**SUV3 – ATP-dependent RNA helicase SUV3, mitochondrial in Saccharomyces cerevisiae [P32580]**

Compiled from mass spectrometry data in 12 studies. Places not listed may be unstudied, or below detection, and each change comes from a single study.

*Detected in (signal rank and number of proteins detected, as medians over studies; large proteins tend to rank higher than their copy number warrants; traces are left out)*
cultured cells  no. 2200 of 4100 (7 studies, 760 to 3200)

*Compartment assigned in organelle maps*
mitochondrion  yeast cells

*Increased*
oleate vs glucose as carbon source [whole cells of Saccharomyces cerevisiae strain BY4741]: quantified only in oleate (n=4)

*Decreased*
nitrogen limitation (C/N 30) vs carbon limitation [Saccharomyces cerevisiae chemostat cultures at dilution rate 0.2 per hour]: 1.7x (n=2)
nitrogen limitation (C/N 50) vs carbon limitation [Saccharomyces cerevisiae chemostat cultures at dilution rate 0.2 per hour]: 2.1x (n=2)
nitrogen limitation (C/N 115) vs carbon limitation [Saccharomyces cerevisiae chemostat cultures at dilution rate 0.2 per hour]: 2x (n=2)

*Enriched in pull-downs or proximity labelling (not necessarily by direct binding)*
HA-PUB1 WT pull-down vs background control pull-down [anti-HA pull-downs from Saccharomyces cerevisiae cell lysates]: 6.6x (n=5)
FLAG-tagged Jlp2 pull-down vs HA-tagged Jlp2 control [anti-FLAG pull-downs from Saccharomyces cerevisiae cells]: 9.2x (n=4)